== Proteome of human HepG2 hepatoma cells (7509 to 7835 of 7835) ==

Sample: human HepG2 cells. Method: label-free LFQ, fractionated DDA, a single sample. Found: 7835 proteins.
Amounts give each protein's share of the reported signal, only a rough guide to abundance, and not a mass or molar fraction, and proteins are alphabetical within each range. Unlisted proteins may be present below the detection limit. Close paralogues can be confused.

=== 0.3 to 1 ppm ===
{"gene": "A0A0J9YX05", "name": ""}
{"gene": "ABCD4", "name": "Lysosomal cobalamin transporter ABCD4"}
{"gene": "ABI3", "name": "ABI gene family member 3"}
{"gene": "ACAP3", "name": "Arf-GAP with coiled-coil, ANK repeat and PH domain-containing protein 3"}
{"gene": "ACP5", "name": "Tartrate-resistant acid phosphatase type 5"}
{"gene": "AKNA", "name": "Microtubule organization protein AKNA"}
{"gene": "ANKRD13B", "name": "Ankyrin repeat domain-containing protein 13B"}
{"gene": "APBB1", "name": "Amyloid beta precursor protein binding family B member 1"}
{"gene": "APOA5", "name": "Apolipoprotein A-V"}
{"gene": "APOL1", "name": "Apolipoprotein L1"}
{"gene": "ARFGEF3", "name": "Brefeldin A-inhibited guanine nucleotide-exchange protein 3"}
{"gene": "ARHGAP26", "name": "Rho GTPase-activating protein 26"}
{"gene": "ARHGAP39", "name": "Rho GTPase-activating protein 39"}
{"gene": "ARHGAP45", "name": "Rho GTPase-activating protein 45"}
{"gene": "ARHGEF3", "name": "Rho guanine nucleotide exchange factor 3"}
{"gene": "ARL13B", "name": "ADP-ribosylation factor-like protein 13B"}
{"gene": "ARL4D", "name": "ADP-ribosylation factor-like protein 4D"}
{"gene": "ARMC9", "name": "LisH domain-containing protein ARMC9"}
{"gene": "ARSK", "name": "Arylsulfatase K"}
{"gene": "ASB1", "name": "Ankyrin repeat and SOCS box protein 1"}
{"gene": "ATF6B", "name": "Cyclic AMP-dependent transcription factor ATF-6 beta"}
{"gene": "ATG4C", "name": "Cysteine protease ATG4C"}
{"gene": "B2R8U0", "name": "cDNA, FLJ94063, highly similar to Homo sapiens activating transcription factor 7 (ATF7), mRNA"}
{"gene": "B4DM10", "name": "cDNA FLJ58263, highly similar to Microtubule-associated protein 4"}
{"gene": "B4E138", "name": "cDNA FLJ50940, highly similar to PHD finger protein 6"}
{"gene": "BBS7", "name": "BBSome complex member BBS7"}
{"gene": "BTD", "name": "Biotinidase"}
{"gene": "C22orf39", "name": "Synaptic plasticity regulator PANTS"}
{"gene": "C7orf25", "name": "UPF0415 protein C7orf25"}
{"gene": "C9orf72", "name": "Guanine nucleotide exchange factor C9orf72"}
{"gene": "CA9", "name": "Carbonic anhydrase 9"}
{"gene": "CALML5", "name": "Calmodulin-like protein 5"}
{"gene": "CASP8AP2", "name": "CASP8-associated protein 2"}
{"gene": "CCDC61", "name": "Centrosomal protein CCDC61"}
{"gene": "CCDC71", "name": "Coiled-coil domain-containing protein 71"}
{"gene": "CCN1", "name": "CCN family member 1"}
{"gene": "CCND1", "name": "G1/S-specific cyclin-D1"}
{"gene": "CDCA8", "name": "Borealin"}
{"gene": "CENPP", "name": "Centromere protein P"}
{"gene": "CEP120", "name": "Centrosomal protein of 120 kDa"}
{"gene": "CEP57", "name": "Centrosomal protein of 57 kDa"}
{"gene": "CEP68", "name": "Centrosomal protein of 68 kDa"}
{"gene": "CGRRF1", "name": "Cell growth regulator with RING finger domain protein 1"}
{"gene": "CHN1", "name": "N-chimaerin"}
{"gene": "CHTF8", "name": "Chromosome transmission fidelity protein 8 homolog"}
{"gene": "CLOCK", "name": "Circadian locomoter output cycles protein kaput"}
{"gene": "CLSTN3", "name": "Calsyntenin-3"}
{"gene": "CNKSR1", "name": "Connector enhancer of kinase suppressor of ras 1"}
{"gene": "COQ2", "name": "4-hydroxybenzoate polyprenyltransferase, mitochondrial"}
{"gene": "CPTP", "name": "Ceramide-1-phosphate transfer protein"}
{"gene": "CRYBG3", "name": "Very large A-kinase anchor protein"}
{"gene": "CSF1", "name": "Macrophage colony-stimulating factor 1"}
{"gene": "CYREN", "name": "Cell cycle regulator of non-homologous end joining"}
{"gene": "DCAF4", "name": "DDB1- and CUL4-associated factor 4"}
{"gene": "DENND5B", "name": "DENN domain-containing protein 5B"}
{"gene": "DENND6A", "name": "Protein DENND6A"}
{"gene": "DET1", "name": "DET1 homolog"}
{"gene": "DOCK9", "name": "Dedicator of cytokinesis 9"}
{"gene": "DSTYK", "name": "Dual serine/threonine and tyrosine protein kinase"}
{"gene": "E2F5", "name": "Transcription factor E2F5"}
{"gene": "ELK1", "name": "ETS domain-containing protein Elk-1"}
{"gene": "EME1", "name": "Structure-specific endonuclease subunit EME1"}
{"gene": "ENTPD7", "name": "Ectonucleoside triphosphate diphosphohydrolase 7"}
{"gene": "ENTR1", "name": "Endosome-associated-trafficking regulator 1"}
{"gene": "EOLA2/EOLA1", "name": "Protein EOLA2"}
{"gene": "ETV3", "name": "ETS translocation variant 3"}
{"gene": "ETV6", "name": "Transcription factor ETV6"}
{"gene": "EXT1", "name": "Exostosin-1"}
{"gene": "EXTL3", "name": "Exostosin-like 3"}
{"gene": "FAM111A", "name": "Serine protease FAM111A"}
{"gene": "FAM117A", "name": "Protein FAM117A"}
{"gene": "FAM135A", "name": "Protein FAM135A"}
{"gene": "FAM193B", "name": "Protein FAM193B"}
{"gene": "FAM204A", "name": "Protein FAM204A"}
{"gene": "FAM20C", "name": "Extracellular serine/threonine protein kinase FAM20C"}
{"gene": "FBXL3", "name": "F-box/LRR-repeat protein 3"}
{"gene": "FBXL6", "name": "F-box/LRR-repeat protein 6"}
{"gene": "FBXO31", "name": "F-box only protein 31"}
{"gene": "FCHO1", "name": "F-BAR domain only protein 1"}
{"gene": "FEM1A", "name": "Protein fem-1 homolog A"}
{"gene": "FICD", "name": "Protein adenylyltransferase FICD"}
{"gene": "FOSB", "name": "Protein FosB"}
{"gene": "FRK", "name": "Tyrosine-protein kinase FRK"}
{"gene": "FUT11", "name": "GDP-fucose protein O-fucosyltransferase 4"}
{"gene": "GAB2", "name": "GRB2-associated-binding protein 2"}
{"gene": "GPATCH2L", "name": "G patch domain-containing protein 2-like"}
{"gene": "HCFC2", "name": "Host cell factor 2"}
{"gene": "HERC3", "name": "Probable E3 ubiquitin-protein ligase HERC3"}
{"gene": "HEXD", "name": "Hexosaminidase D"}
{"gene": "HPS4", "name": "BLOC-3 complex member HPS4"}
{"gene": "IFT74", "name": "Intraflagellar transport protein 74 homolog"}
{"gene": "INPP5B", "name": "Type II inositol 1,4,5-trisphosphate 5-phosphatase"}
{"gene": "ITFG1", "name": "T-cell immunomodulatory protein"}
{"gene": "ITGB1BP1", "name": "Integrin beta-1-binding protein 1"}
{"gene": "JARID2", "name": "Protein Jumonji"}
{"gene": "JMJD7", "name": "Bifunctional peptidase and (3S)-lysyl hydroxylase JMJD7"}
{"gene": "JMY", "name": "Junction-mediating and -regulatory protein"}
{"gene": "KAT14", "name": "Cysteine-rich protein 2-binding protein"}
{"gene": "KCTD18", "name": "BTB/POZ domain-containing protein KCTD18"}
{"gene": "KCTD3", "name": "BTB/POZ domain-containing protein KCTD3"}
{"gene": "KDM4C", "name": "Lysine-specific demethylase 4C"}
{"gene": "KLF13", "name": "Krueppel-like factor 13"}
{"gene": "KLHL25", "name": "Kelch-like protein 25"}
{"gene": "KPTN", "name": "KICSTOR complex protein kaptin"}
{"gene": "LIMK1", "name": "LIM domain kinase 1"}
{"gene": "LIN37", "name": "Protein lin-37 homolog"}
{"gene": "LIN9", "name": "Protein lin-9 homolog"}
{"gene": "LMBRD2", "name": "G-protein coupled receptor-associated protein LMBRD2"}
{"gene": "LNX2", "name": "Ligand of Numb protein X 2"}
{"gene": "LRG1", "name": "Leucine-rich alpha-2-glycoprotein"}
{"gene": "LRRC14", "name": "Leucine-rich repeat-containing protein 14"}
{"gene": "MAML1", "name": "Mastermind-like protein 1"}
{"gene": "MAP3K1", "name": "Mitogen-activated protein kinase kinase kinase 1"}
{"gene": "MAP3K11", "name": "Mitogen-activated protein kinase kinase kinase 11"}
{"gene": "MAPRE3", "name": "Microtubule-associated protein RP/EB family member 3"}
{"gene": "MEGF8", "name": "Multiple epidermal growth factor-like domains protein 8"}
{"gene": "METTL6", "name": "tRNA N(3)-cytidine methyltransferase METTL6"}
{"gene": "MND1", "name": "Meiotic nuclear division protein 1 homolog"}
{"gene": "MON1A", "name": "Vacuolar fusion protein MON1 homolog A"}
{"gene": "MPND", "name": "MPN domain-containing protein"}
{"gene": "MUTYH", "name": "Adenine DNA glycosylase"}
{"gene": "NAALADL1", "name": "Aminopeptidase NAALADL1"}
{"gene": "NAPEPLD", "name": "N-acyl-phosphatidylethanolamine-hydrolyzing phospholipase D"}
{"gene": "NEK1", "name": "Serine/threonine-protein kinase Nek1"}
{"gene": "NOTCH1", "name": "Neurogenic locus notch homolog protein 1"}
{"gene": "NOTCH2", "name": "Neurogenic locus notch homolog protein 2"}
{"gene": "NRIP1", "name": "Nuclear receptor-interacting protein 1"}
{"gene": "NRP1", "name": "Neuropilin-1"}
{"gene": "NRP2", "name": "Neuropilin-2"}
{"gene": "NSMAF", "name": "Protein FAN"}
{"gene": "NUDT12", "name": "NAD-capped RNA hydrolase NUDT12"}
{"gene": "NUDT14", "name": "Uridine diphosphate glucose pyrophosphatase NUDT14"}
{"gene": "NUDT18", "name": "8-oxo-dGDP phosphatase NUDT18"}
{"gene": "ODF2", "name": "Outer dense fiber protein 2"}
{"gene": "PAQR4", "name": "Progestin and adipoQ receptor family member 4"}
{"gene": "PARP16", "name": "Protein mono-ADP-ribosyltransferase PARP16"}
{"gene": "PARP9", "name": "Protein mono-ADP-ribosyltransferase PARP9"}
{"gene": "PASK", "name": "PAS domain-containing serine/threonine-protein kinase"}
{"gene": "PBLD", "name": "Phenazine biosynthesis-like domain-containing protein"}
{"gene": "PCGF3", "name": "Polycomb group RING finger protein 3"}
{"gene": "PCK1", "name": "Phosphoenolpyruvate carboxykinase, cytosolic [GTP]"}
{"gene": "PCMTD2", "name": "Protein-L-isoaspartate O-methyltransferase domain-containing protein 2"}
{"gene": "PDP2", "name": "[Pyruvate dehydrogenase [acetyl-transferring]]-phosphatase 2, mitochondrial"}
{"gene": "PEAK1", "name": "Inactive tyrosine-protein kinase PEAK1"}
{"gene": "PEX26", "name": "Peroxisome assembly protein 26"}
{"gene": "PFKFB3", "name": "6-phosphofructo-2-kinase/fructose-2,6-bisphosphatase 3"}
{"gene": "PGAP2", "name": "Acyltransferase PGAP2"}
{"gene": "PIBF1", "name": "Progesterone-induced-blocking factor 1"}
{"gene": "PIGA", "name": "Phosphatidylinositol N-acetylglucosaminyltransferase subunit A"}
{"gene": "PIP5K1C", "name": "Phosphatidylinositol 4-phosphate 5-kinase type-1 gamma"}
{"gene": "PITPNC1", "name": "Cytoplasmic phosphatidylinositol transfer protein 1"}
{"gene": "PITPNM1", "name": "Membrane-associated phosphatidylinositol transfer protein 1"}
{"gene": "pk", "name": "Protein kinase"}
{"gene": "PKD2", "name": "Polycystin-2"}
{"gene": "PLAAT3", "name": "Phospholipase A and acyltransferase 3"}
{"gene": "PNMA1", "name": "Paraneoplastic antigen Ma1"}
{"gene": "POLE2", "name": "DNA polymerase epsilon subunit 2"}
{"gene": "POLK", "name": "DNA polymerase kappa"}
{"gene": "PON1", "name": "Serum paraoxonase/arylesterase 1"}
{"gene": "PPFIA3", "name": "Liprin-alpha-3"}
{"gene": "PPP2R3C", "name": "Serine/threonine-protein phosphatase 2A regulatory subunit B'' subunit gamma"}
{"gene": "PRELID1", "name": "PRELI domain-containing protein 1, mitochondrial"}
{"gene": "Q96MH4", "name": "cDNA FLJ32377 fis, clone SKMUS1000014, highly similar to Polyubiquitin 9"}
{"gene": "RAB30", "name": "Ras-related protein Rab-30"}
{"gene": "RAB3IL1", "name": "Guanine nucleotide exchange factor for Rab-3A"}
{"gene": "RASGRF1", "name": "Ras-specific guanine nucleotide-releasing factor 1"}
{"gene": "RASSF2", "name": "Ras association domain-containing protein 2"}
{"gene": "RAVER2", "name": "Ribonucleoprotein PTB-binding 2"}
{"gene": "RBAK", "name": "RB-associated KRAB zinc finger protein"}
{"gene": "REST", "name": "RE1-silencing transcription factor"}
{"gene": "RFLNB", "name": "Refilin-B"}
{"gene": "RFWD3", "name": "E3 ubiquitin-protein ligase RFWD3"}
{"gene": "RFX7", "name": "DNA-binding protein RFX7"}
{"gene": "RHBDL2", "name": "Rhomboid-related protein 2"}
{"gene": "RIC8B", "name": "Chaperone Ric-8B"}
{"gene": "RNF26", "name": "E3 ubiquitin-protein ligase RNF26"}
{"gene": "RPS6KA5", "name": "Ribosomal protein S6 kinase alpha-5"}
{"gene": "RUFY2", "name": "RUN and FYVE domain-containing protein 2"}
{"gene": "RUNDC1", "name": "RUN domain-containing protein 1"}
{"gene": "SEC14L2", "name": "SEC14-like protein 2"}
{"gene": "SERPINI1", "name": "Neuroserpin"}
{"gene": "SETD6", "name": "N-lysine methyltransferase SETD6"}
{"gene": "SIAH2", "name": "E3 ubiquitin-protein ligase SIAH2"}
{"gene": "SIDT2", "name": "SID1 transmembrane family member 2"}
{"gene": "SKA1", "name": "SKA complex subunit 1"}
{"gene": "SKIL", "name": "Ski-like protein"}
{"gene": "SLC22A5", "name": "Organic cation/carnitine transporter 2"}
{"gene": "SLC26A11", "name": "Sodium-independent sulfate anion transporter"}
{"gene": "SLC35F5", "name": "Solute carrier family 35 member F5"}
{"gene": "SLC35G2", "name": "Solute carrier family 35 member G2"}
{"gene": "SLC4A11", "name": "Solute carrier family 4 member 11"}
{"gene": "SLIT2", "name": "Slit homolog 2 protein"}
{"gene": "SNX29", "name": "Sorting nexin-29"}
{"gene": "SOS2", "name": "Son of sevenless homolog 2"}
{"gene": "SP2", "name": "Transcription factor Sp2"}
{"gene": "SPACIA2", "name": "Synoviocyte proliferation associated in collagen-induced arthritis 2"}
{"gene": "SPATA2", "name": "Spermatogenesis-associated protein 2"}
{"gene": "SPC24", "name": "Kinetochore protein Spc24"}
{"gene": "SPN", "name": "Leukosialin"}
{"gene": "SPPL2B", "name": "Signal peptide peptidase-like 2B"}
{"gene": "SPRYD3", "name": "SPRY domain-containing protein 3"}
{"gene": "SRCIN1", "name": "SRC kinase signaling inhibitor 1"}
{"gene": "STK17A", "name": "Serine/threonine-protein kinase 17A"}
{"gene": "STRIP2", "name": "Striatin-interacting protein 2"}
{"gene": "STYX", "name": "Serine/threonine/tyrosine-interacting protein"}
{"gene": "TADA2A", "name": "Transcriptional adapter 2-alpha"}
{"gene": "TAF1A", "name": "TATA box-binding protein-associated factor RNA polymerase I subunit A"}
{"gene": "TAF1B", "name": "TATA box-binding protein-associated factor RNA polymerase I subunit B"}
{"gene": "TATDN3", "name": "Deoxyribonuclease TATDN3"}
{"gene": "TBC1D12", "name": "TBC1 domain family member 12"}
{"gene": "TBC1D16", "name": "TBC1 domain family member 16"}
{"gene": "TBC1D25", "name": "TBC1 domain family member 25"}
{"gene": "TBKBP1", "name": "TANK-binding kinase 1-binding protein 1"}
{"gene": "TCEA2", "name": "Transcription elongation factor A protein 2"}
{"gene": "TFR2", "name": "Transferrin receptor protein 2"}
{"gene": "TGFB1", "name": "Transforming growth factor beta-1 proprotein"}
{"gene": "TINAGL1", "name": "Tubulointerstitial nephritis antigen-like"}
{"gene": "TMC6", "name": "Transmembrane channel-like protein 6"}
{"gene": "TMCO4", "name": "Transmembrane and coiled-coil domain-containing protein 4"}
{"gene": "TNKS", "name": "Poly [ADP-ribose] polymerase tankyrase-1"}
{"gene": "TRAF3IP1", "name": "TRAF3-interacting protein 1"}
{"gene": "TRIM21", "name": "E3 ubiquitin-protein ligase TRIM21"}
{"gene": "TRIM36", "name": "E3 ubiquitin-protein ligase TRIM36"}
{"gene": "TRIM59", "name": "Tripartite motif-containing protein 59"}
{"gene": "TRIT1", "name": "tRNA dimethylallyltransferase"}
{"gene": "TSR3", "name": "18S rRNA aminocarboxypropyltransferase"}
{"gene": "TTYH1", "name": "Protein tweety homolog 1"}
{"gene": "TYK2", "name": "Non-receptor tyrosine-protein kinase TYK2"}
{"gene": "UBOX5", "name": "RING finger protein 37"}
{"gene": "UNKL", "name": "Unk like zinc finger"}
{"gene": "USP2", "name": "Ubiquitin carboxyl-terminal hydrolase 2"}
{"gene": "USP38", "name": "Ubiquitin carboxyl-terminal hydrolase 38"}
{"gene": "USP54", "name": "Ubiquitin carboxyl-terminal hydrolase 54"}
{"gene": "VPS41", "name": "Vacuolar protein sorting-associated protein 41 homolog"}
{"gene": "WDR62", "name": "WD repeat-containing protein 62"}
{"gene": "WHR1", "name": "Winged helix repair factor 1"}
{"gene": "YAE1", "name": "Protein YAE1 homolog"}
{"gene": "YDJC", "name": "Carbohydrate deacetylase"}
{"gene": "ZBTB1", "name": "Zinc finger and BTB domain-containing protein 1"}
{"gene": "ZBTB17", "name": "Zinc finger and BTB domain-containing protein 17"}
{"gene": "ZBTB20", "name": "Zinc finger and BTB domain-containing protein 20"}
{"gene": "ZBTB39", "name": "Zinc finger and BTB domain-containing protein 39"}
{"gene": "ZBTB5", "name": "Zinc finger and BTB domain-containing protein 5"}
{"gene": "ZC4H2", "name": "Zinc finger C4H2 domain-containing protein"}
{"gene": "ZFP30", "name": "Zinc finger protein 30 homolog"}
{"gene": "ZHX1", "name": "Zinc fingers and homeoboxes protein 1"}
{"gene": "ZKSCAN1", "name": "Zinc finger protein with KRAB and SCAN domains 1"}
{"gene": "ZMIZ2", "name": "Zinc finger MIZ domain-containing protein 2"}
{"gene": "ZNF319", "name": "Zinc finger protein 319"}
{"gene": "ZNF526", "name": "Zinc finger protein 526"}
{"gene": "ZNF670", "name": "Zinc finger protein 670"}
{"gene": "ZNF672", "name": "Zinc finger protein 672"}
{"gene": "ZNF7", "name": "Zinc finger protein 7"}
{"gene": "ZNF747", "name": "Zinc finger protein 747"}
{"gene": "ZNF771", "name": "Zinc finger protein 771"}
{"gene": "ZNF852", "name": "Zinc finger protein 852"}
{"gene": "ZNFX1", "name": "NFX1-type zinc finger-containing protein 1"}
{"gene": "ZSCAN5A/ZSCAN5C", "name": "Zinc finger and SCAN domain-containing protein 5A"}
{"gene": "ZSWIM1", "name": "Zinc finger SWIM domain-containing protein 1"}
{"gene": "ZXDC", "name": "Zinc finger protein ZXDC"}

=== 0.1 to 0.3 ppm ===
{"symbol": "A8K7A4", "protein": "Methionine adenosyltransferase 2 subunit beta"}
{"symbol": "AREL1", "protein": "Apoptosis-resistant E3 ubiquitin protein ligase 1"}
{"symbol": "B3GNT3", "protein": "N-acetyllactosaminide beta-1,3-N-acetylglucosaminyltransferase 3"}
{"symbol": "BBS9", "protein": "Protein PTHB1"}
{"symbol": "C16orf86", "protein": "Uncharacterized protein C16orf86"}
{"symbol": "CAMK2N1", "protein": "Calcium/calmodulin-dependent protein kinase II inhibitor 1"}
{"symbol": "CBARP", "protein": "Voltage-dependent calcium channel beta subunit-associated regulatory protein"}
{"symbol": "CHKB", "protein": "Choline/ethanolamine kinase"}
{"symbol": "CRAMP1", "protein": "Protein cramped-like"}
{"symbol": "CTC1", "protein": "CST complex subunit CTC1"}
{"symbol": "CYP2J2", "protein": "Cytochrome P450 2J2"}
{"symbol": "DEPTOR", "protein": "DEP domain-containing mTOR-interacting protein"}
{"symbol": "FRMD5", "protein": "FERM domain-containing protein 5"}
{"symbol": "GANC", "protein": "Glucosidase, alpha neutral C"}
{"symbol": "GMCL1", "protein": "Germ cell-less protein-like 1"}
{"symbol": "GRK3", "protein": "G protein-coupled receptor kinase 3"}
{"symbol": "HMG20B", "protein": "SWI/SNF-related matrix-associated actin-dependent regulator of chromatin subfamily E member 1-related"}
{"symbol": "ICE1", "protein": "Little elongation complex subunit 1"}
{"symbol": "IFT140", "protein": "Intraflagellar transport protein 140 homolog"}
{"symbol": "IFT81", "protein": "Intraflagellar transport protein 81 homolog"}
{"symbol": "IL32", "protein": "Interleukin-32"}
{"symbol": "INO80D", "protein": "INO80 complex subunit D"}
{"symbol": "KDM6B", "protein": "Lysine-specific demethylase 6B"}
{"symbol": "KLHL13", "protein": "Kelch-like protein 13"}
{"symbol": "KMT5B", "protein": "Histone-lysine N-methyltransferase KMT5B"}
{"symbol": "MAGI3", "protein": "Membrane-associated guanylate kinase, WW and PDZ domain-containing protein 3"}
{"symbol": "MSL2", "protein": "E3 ubiquitin-protein ligase MSL2"}
{"symbol": "NAA60", "protein": "N-alpha-acetyltransferase 60"}
{"symbol": "NEMP2", "protein": "Nuclear envelope integral membrane protein 2"}
{"symbol": "NXT2", "protein": "NTF2-related export protein 2"}
{"symbol": "OAF", "protein": "Out at first protein homolog"}
{"symbol": "PLEKHN1", "protein": "Pleckstrin homology domain-containing family N member 1"}
{"symbol": "PLIN4", "protein": "Perilipin-4"}
{"symbol": "POC5", "protein": "Centrosomal protein POC5"}
{"symbol": "POMT2", "protein": "Protein O-mannosyl-transferase 2"}
{"symbol": "PRIMPOL", "protein": "DNA-directed primase/polymerase protein"}
{"symbol": "RAD51D", "protein": "DNA repair protein RAD51 homolog 4"}
{"symbol": "RASSF8", "protein": "Ras association domain-containing protein 8"}
{"symbol": "RBP7", "protein": "Retinoid-binding protein 7"}
{"symbol": "RECK", "protein": "Reversion-inducing cysteine-rich protein with Kazal motifs"}
{"symbol": "RNF10", "protein": "E3 ubiquitin-protein ligase RNF10"}
{"symbol": "SIK2", "protein": "Serine/threonine-protein kinase SIK2"}
{"symbol": "SIX1", "protein": "Homeobox protein SIX1"}
{"symbol": "SKA3", "protein": "Spindle and kinetochore-associated protein 3"}
{"symbol": "SLC25A23", "protein": "Mitochondrial adenyl nucleotide antiporter SLC25A23"}
{"symbol": "SLX1B", "protein": "Structure-specific endonuclease subunit SLX1"}
{"symbol": "SOX12", "protein": "Transcription factor SOX-12"}
{"symbol": "SP4", "protein": "Transcription factor Sp4"}
{"symbol": "SPICE1", "protein": "Spindle and centriole-associated protein 1"}
{"symbol": "SRRD", "protein": "SRR1-like protein"}
{"symbol": "SSH1", "protein": "Protein phosphatase Slingshot homolog 1"}
{"symbol": "ST3GAL4", "protein": "CMP-N-acetylneuraminate-beta-galactosamide-alpha-2,3-sialyltransferase 4"}
{"symbol": "STRADA", "protein": "STE20-related kinase adapter protein alpha"}
{"symbol": "SYDE1", "protein": "Rho GTPase-activating protein SYDE1"}
{"symbol": "TBC1D1", "protein": "TBC1 domain family member 1"}
{"symbol": "TCAIM", "protein": "T-cell activation inhibitor, mitochondrial"}
{"symbol": "TMEM267", "protein": "Transmembrane protein 267"}
{"symbol": "TPCN2", "protein": "Two pore channel protein 2"}
{"symbol": "USP37", "protein": "Ubiquitin carboxyl-terminal hydrolase 37"}
{"symbol": "WHAMM", "protein": "WASP homolog-associated protein with actin, membranes and microtubules"}
{"symbol": "YY1AP1", "protein": "YY1AP1 protein"}
{"symbol": "ZBTB48", "protein": "Zinc finger and BTB domain-containing protein 48"}
{"symbol": "ZFP62", "protein": "Zinc finger protein 62 homolog"}
{"symbol": "ZNF407", "protein": "Zinc finger protein 407"}
{"symbol": "ZNF688", "protein": "Zinc finger protein 688"}
{"symbol": "ZSCAN31", "protein": "Zinc finger and SCAN domain-containing protein 31"}

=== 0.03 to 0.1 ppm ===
{"gene_name": "PIK3C2B", "protein": "Phosphatidylinositol 4-phosphate 3-kinase C2 domain-containing subunit beta"}